CRYM – Uncharacterized protein, Cavia porcellus

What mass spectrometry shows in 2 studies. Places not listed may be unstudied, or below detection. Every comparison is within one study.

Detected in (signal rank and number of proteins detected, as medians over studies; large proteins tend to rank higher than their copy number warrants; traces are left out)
* cochlea [rank 57 of 1300 (1 study)]
* retina [rank 370 of 6600 (1 study)]
* choroid [rank 2200 of 6700 (1 study)]
* sclera [rank 3600 of 6100 (1 study)]